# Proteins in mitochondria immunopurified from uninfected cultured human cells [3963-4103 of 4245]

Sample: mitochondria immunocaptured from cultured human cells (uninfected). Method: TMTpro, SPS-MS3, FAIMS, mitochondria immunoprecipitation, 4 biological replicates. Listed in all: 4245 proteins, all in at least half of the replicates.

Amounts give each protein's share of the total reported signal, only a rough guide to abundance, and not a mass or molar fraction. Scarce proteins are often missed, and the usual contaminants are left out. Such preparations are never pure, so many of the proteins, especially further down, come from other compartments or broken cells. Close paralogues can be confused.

| rank | symbol | protein name | share (ppm) | known location |
| --- | --- | --- | --- | --- |
| 3963 | BRWD1 | Bromodomain and WD repeat-containing protein 1 | 0.93 | cytoplasm and nucleus |
| 3964 | GIPC1 | PDZ domain-containing protein GIPC1 | 0.93 | cytoplasm and membrane |
| 3965 | DRAP1 | Dr1-associated corepressor | 0.93 | nucleus |
| 3966 | NECTIN2 | Nectin-2 | 0.93 | cell membrane |
| 3967 | SEC23IP | SEC23-interacting protein | 0.92 | cytoplasmic vesicle and copii-coated vesicle membrane |
| 3968 | SEC11A | Signal peptidase complex catalytic subunit SEC11A | 0.92 | endoplasmic reticulum |
| 3969 | RXRA | Retinoic acid receptor RXR-alpha | 0.92 | nucleus and cytoplasm |
| 3970 | ZNF770 | Zinc finger protein 770 | 0.91 | nucleus |
| 3971 | TUBGCP2 | Gamma-tubulin complex component 2 | 0.91 | cytoplasm and cytoskeleton |
| 3972 | GART | Trifunctional purine biosynthetic protein adenosine-3 | 0.91 |  |
| 3973 | FBLL1 | RNA 2'-O-methyltransferase FBLL1 | 0.9 | nucleus and nucleolus |
| 3974 | MINPP1 | Multiple inositol polyphosphate phosphatase 1 | 0.9 | endoplasmic reticulum and secreted |
| 3975 | EPS15 | Epidermal growth factor receptor substrate 15 | 0.9 | cytoplasm and cell membrane |
| 3976 | NCOA4 | Nuclear receptor coactivator 4 | 0.9 | cytoplasmic vesicle and autophagosome |
| 3977 | PI4K2A | Phosphatidylinositol 4-kinase type 2-alpha | 0.89 | Golgi and membrane raft |
| 3978 | TERF2IP | Telomeric repeat-binding factor 2-interacting protein 1 | 0.89 | nucleus and cytoplasm |
| 3979 | RIPOR1 | Rho family-interacting cell polarization regulator 1 | 0.89 | cytoplasm and Golgi |
| 3980 | FARSA | Phenylalanine--tRNA ligase alpha subunit | 0.89 | cytoplasm |
| 3981 | CXorf38 | Uncharacterized protein CXorf38 | 0.88 |  |
| 3982 | TCEA2 | Transcription elongation factor A protein 2 | 0.88 | nucleus |
| 3983 | EIF4E2 | Eukaryotic translation initiation factor 4E type 2 | 0.88 | cytoplasm and p-body |
| 3984 | AP1G1 | AP-1 complex subunit gamma-1 | 0.86 | Golgi and cytoplasmic vesicle |
| 3985 | ZNHIT1 | Zinc finger HIT domain-containing protein 1 | 0.86 | nucleus |
| 3986 | ARFIP2 | Arfaptin-2 | 0.86 | Golgi |
| 3987 | ZFP30 | Zinc finger protein 30 homolog | 0.86 | nucleus |
| 3988 | STK35 | Serine/threonine-protein kinase 35 | 0.86 | nucleus and nucleolus |
| 3989 | MAT2B | Methionine adenosyltransferase 2 subunit beta | 0.85 |  |
| 3990 | NCKAP5L | Nck-associated protein 5-like | 0.85 | cytoplasm and cytoskeleton |
| 3991 | CDK2AP1/CDK2AP2 | Cyclin-dependent kinase 2-associated protein 1 | 0.84 | nucleus and chromosome |
| 3992 | ARID5B | AT-rich interactive domain-containing protein 5B | 0.84 | nucleus |
| 3993 | VPS13A | Intermembrane lipid transfer protein VPS13A | 0.84 | mitochondrion and endoplasmic reticulum |
| 3994 | GPS1 | COP9 signalosome complex subunit 1 | 0.84 | cytoplasm and nucleus |
| 3995 | CARD19 | Caspase recruitment domain-containing protein 19 | 0.83 | nucleus and endoplasmic reticulum |
| 3996 | PCNP | PEST proteolytic signal-containing nuclear protein | 0.82 | nucleus |
| 3997 | BICRA | BRD4-interacting chromatin-remodeling complex-associated protein | 0.82 | nucleus |
| 3998 | PTPN11 | Tyrosine-protein phosphatase non-receptor type 11 | 0.82 | cytoplasm and nucleus |
| 3999 | MLH1 | DNA mismatch repair protein Mlh1 | 0.81 | nucleus and chromosome |
| 4000 | WDR33 | pre-mRNA 3' end processing protein WDR33 | 0.81 | nucleus |
| 4001 | TNFRSF10B | Tumor necrosis factor receptor superfamily member 10B | 0.79 | membrane |
| 4002 | SMG9 | Nonsense-mediated mRNA decay factor SMG9 | 0.79 |  |
| 4003 | SOAT1 | Sterol O-acyltransferase 1 | 0.77 | endoplasmic reticulum |
| 4004 | SAR1B | Small COPII coat GTPase SAR1B | 0.75 | endoplasmic reticulum and Golgi |
| 4005 | NHLRC2 | NHL repeat-containing protein 2 | 0.75 | cytoplasm and cytosol |
| 4006 | KMT2E | Inactive histone-lysine N-methyltransferase 2E | 0.75 | chromosome and cytoplasm |
| 4007 | OCRL | Inositol polyphosphate 5-phosphatase OCRL | 0.74 | cytoplasmic vesicle and phagosome membrane |
| 4008 | PGM3 | Phosphoacetylglucosamine mutase | 0.74 |  |
| 4009 | RBM27 | RNA-binding protein 27 | 0.74 | cytoplasm and nucleus |
| 4010 | SETD1A | Histone-lysine N-methyltransferase SETD1A | 0.74 | nucleus and chromosome |
| 4011 | SIX4 | Homeobox protein SIX4 | 0.73 | nucleus and cytoplasm |
| 4012 | GNA11/GNA14 | Guanine nucleotide-binding protein subunit alpha-11 | 0.73 | cell membrane and cytoplasm |
| 4013 | THOC7 | THO complex subunit 7 | 0.73 | cytoplasm and nucleus |
| 4014 | USP6NL | USP6 N-terminal-like protein | 0.72 | Golgi and cytoplasmic vesicle |
| 4015 | GAA | Lysosomal alpha-glucosidase | 0.72 | lysosome |
| 4016 | GRAMD1B | Protein Aster-B | 0.72 | endoplasmic reticulum and cell membrane |
| 4017 | FCHO2 | F-BAR domain only protein 2 | 0.71 | membrane and clathrin-coated pit |
| 4018 | STAU2 | Double-stranded RNA-binding protein Staufen homolog 2 | 0.71 | cytoplasm and nucleus |
| 4019 | KMT2D | Histone-lysine N-methyltransferase 2D | 0.71 | nucleus |
| 4020 | KIAA0319L | Dyslexia-associated protein KIAA0319-like protein | 0.7 | cytoplasmic granule membrane and Golgi |
| 4021 | EXOC8 | Exocyst complex component 8 | 0.7 | cytoplasm and perinuclear region |
| 4022 | TTLL5 | Tubulin polyglutamylase TTLL5 | 0.7 | cell projection and cilium |
| 4023 | ANXA4 | Annexin A4 | 0.7 | zymogen granule membrane |
| 4024 | FAM114A2 | Protein FAM114A2 | 0.69 |  |
| 4025 | PKMYT1 | Membrane-associated tyrosine- and threonine-specific cdc2-inhibitory kinase | 0.69 | endoplasmic reticulum and Golgi |
| 4026 | EIF2B5 | Translation initiation factor eIF2B subunit epsilon | 0.69 | cytoplasm and cytosol |
| 4027 | RBM12 | RNA-binding protein 12 | 0.68 | nucleus |
| 4028 | CAST | Calpastatin | 0.68 |  |
| 4029 | CLIP1 | CAP-Gly domain-containing linker protein 1 | 0.68 | cytoplasm and cytoskeleton |
| 4030 | SYVN1 | E3 ubiquitin-protein ligase synoviolin | 0.68 | endoplasmic reticulum |
| 4031 | GOLGA7 | Golgin subfamily A member 7 | 0.68 | Golgi |
| 4032 | PPP1CA | Serine/threonine-protein phosphatase PP1-alpha catalytic subunit | 0.67 | cytoplasm and nucleus |
| 4033 | NIF3L1 | NIF3-like protein 1 | 0.67 | cytoplasm and nucleus |
| 4034 | SLC6A15 | Sodium-dependent neutral amino acid transporter B(0)AT2 | 0.67 | membrane |
| 4035 | BORCS7 | BLOC-1-related complex subunit 7 | 0.66 | lysosome |
| 4036 | NACC1 | Nucleus accumbens-associated protein 1 | 0.66 | nucleus and cytoplasm |
| 4037 | SMARCAD1 | SWI/SNF-related matrix-associated actin-dependent regulator of chromatin subfamily A containing DEAD/H box 1 | 0.66 | nucleus and chromosome |
| 4038 | CREB5 | Cyclic AMP-responsive element-binding protein 5 | 0.66 | nucleus |
| 4039 | CSTF3 | Cleavage stimulation factor subunit 3 | 0.66 | nucleus |
| 4040 | CEP85 | Centrosomal protein of 85 kDa | 0.65 | cytoplasm and cytoskeleton |
| 4041 | PTBP3 | Polypyrimidine tract-binding protein 3 | 0.64 |  |
| 4042 | DIS3 | Exosome complex exonuclease RRP44 | 0.64 | cytoplasm and nucleus |
| 4043 | CAP1 | Adenylyl cyclase-associated protein 1 | 0.64 | cell membrane |
| 4044 | MTA3 | Metastasis-associated protein MTA3 | 0.64 | nucleus and cytoplasm |
| 4045 | ZNF362 | Zinc finger protein 362 | 0.63 | nucleus |
| 4046 | ATP11C | Phospholipid-transporting ATPase IG | 0.63 | cell membrane and endoplasmic reticulum |
| 4047 | PHLDA2 | Pleckstrin homology-like domain family A member 2 | 0.63 | cytoplasm and membrane |
| 4048 | JAG2 | Protein jagged-2 | 0.62 | membrane |
| 4049 | FAM117B | Protein FAM117B | 0.61 |  |
| 4050 | ZFHX3 | Zinc finger homeobox protein 3 | 0.61 | nucleus and cytoplasm |
| 4051 | GIGYF1 | GRB10-interacting GYF protein 1 | 0.6 |  |
| 4052 | SLC26A2 | Sulfate transporter | 0.6 | cell membrane and apical cell membrane |
| 4053 | SERPINE2 | Glia-derived nexin | 0.59 | secreted and extracellular space |
| 4054 | WWP2 | NEDD4-like E3 ubiquitin-protein ligase WWP2 | 0.58 | nucleus |
| 4055 | UQCR10 | Cytochrome b-c1 complex subunit 9 | 0.57 | mitochondrion |
| 4056 | SP3 | Transcription factor Sp3 | 0.57 | nucleus and pml body |
| 4057 | DPYSL2 | Dihydropyrimidinase-related protein 2 | 0.57 | cytoplasm and cytosol |
| 4058 | TRIM56 | E3 ubiquitin-protein ligase TRIM56 | 0.57 | cytoplasm |
| 4059 | METAP1 | Methionine aminopeptidase 1 | 0.57 | cytoplasm |
| 4060 | PCDH7 | Protocadherin-7 | 0.56 | cell membrane |
| 4061 | EIF3F | Eukaryotic translation initiation factor 3 subunit F | 0.56 | cytoplasm |
| 4062 | SMG6 | Telomerase-binding protein EST1A | 0.56 | nucleus and nucleolus |
| 4063 | PSMB3 | Proteasome subunit beta type-3 | 0.54 | cytoplasm and nucleus |
| 4064 | CHAF1B | Chromatin assembly factor 1 subunit B | 0.54 | nucleus and cytoplasm |
| 4065 | CARD14 | Caspase recruitment domain-containing protein 14 | 0.54 | cytoplasm |
| 4066 | KANK4 | KN motif and ankyrin repeat domain-containing protein 4 | 0.54 | cytoplasm |
| 4067 | OSTF1 | Osteoclast-stimulating factor 1 | 0.54 | cytoplasm |
| 4068 | TNRC6A | Trinucleotide repeat-containing gene 6A protein | 0.54 | cytoplasm and p-body |
| 4069 | PKN1 | Serine/threonine-protein kinase N1 | 0.53 | cytoplasm and nucleus |
| 4070 | PPP1R12B | Protein phosphatase 1 regulatory subunit 12B | 0.53 | cytoplasm and cytoskeleton |
| 4071 | BEND3 | BEN domain-containing protein 3 | 0.53 | nucleus and nucleolus |
| 4072 | DISP1 | Protein dispatched homolog 1 | 0.53 | membrane |
| 4073 | XPC | DNA repair protein complementing XP-C cells | 0.52 | nucleus and chromosome |
| 4074 | ZNF460 | Zinc finger protein 460 | 0.52 | nucleus |
| 4075 | DAAM1 | Disheveled-associated activator of morphogenesis 1 | 0.52 | cytoplasm and cytoskeleton |
| 4076 | PRR14L | Protein PRR14L | 0.52 |  |
| 4077 | RAC1 | Ras-related C3 botulinum toxin substrate 1 | 0.52 | cell membrane and melanosome |
| 4078 | IGF1R | Insulin-like growth factor 1 receptor | 0.52 | cell membrane |
| 4079 | PITPNB | Phosphatidylinositol transfer protein beta isoform | 0.51 | Golgi and endoplasmic reticulum |
| 4080 | ADPRHL1 | ADP-ribosylhydrolase like 1 | 0.51 |  |
| 4081 | SNAPIN | SNARE-associated protein Snapin | 0.5 | membrane and cytoplasm |
| 4082 | PIGO | GPI ethanolamine phosphate transferase 3, catalytic subunit | 0.5 | endoplasmic reticulum |
| 4083 | FAM114A1 | Protein NOXP20 | 0.49 | cytoplasm |
| 4084 | IRGQ | Immunity-related GTPase family Q protein | 0.49 | lysosome and cytoplasmic vesicle |
| 4085 | ATP6V0A2 | V-type proton ATPase 116 kDa subunit a 2 | 0.49 | cell membrane and endosome membrane |
| 4086 | TICRR | Treslin | 0.49 | nucleus |
| 4087 | ITSN1 | Intersectin-1 | 0.49 | endomembrane system and synapse |
| 4088 | SLC39A11 | Zinc transporter ZIP11 | 0.49 | cell membrane and nucleus |
| 4089 | HSPBP1 | Hsp70-binding protein 1 | 0.49 |  |
| 4090 | NEDD4 | E3 ubiquitin-protein ligase NEDD4 | 0.47 | cytoplasm and nucleus |
| 4091 | CCDC88A | Girdin | 0.47 | cell membrane and cytoplasm |
| 4092 | POLD1 | DNA polymerase delta catalytic subunit | 0.47 | nucleus |
| 4093 | RBM41 | RNA-binding protein 41 | 0.47 |  |
| 4094 | APRT | Adenine phosphoribosyltransferase | 0.47 | cytoplasm |
| 4095 | MCM9 | DNA helicase MCM9 | 0.47 | nucleus and chromosome |
| 4096 | LRWD1 | Leucine-rich repeat and WD repeat-containing protein 1 | 0.47 | nucleus and chromosome |
| 4097 | ACAP2 | Arf-GAP with coiled-coil, ANK repeat and PH domain-containing protein 2 | 0.46 | cell membrane and endosome membrane |
| 4098 | TNFAIP2 | Tumor necrosis factor alpha-induced protein 2 | 0.46 |  |
| 4099 | ATF6B | Cyclic AMP-dependent transcription factor ATF-6 beta | 0.46 | endoplasmic reticulum and nucleus |
| 4100 | HEXB | Beta-hexosaminidase subunit beta | 0.46 | lysosome and cytoplasmic vesicle |
| 4101 | RAB30 | Ras-related protein Rab-30 | 0.46 | membrane and Golgi |
| 4102 | ARHGEF18 | Rho guanine nucleotide exchange factor 18 | 0.45 | cytoplasm and cytoskeleton |
| 4103 | PDE4DIP | Myomegalin | 0.45 | Golgi and cytoplasm |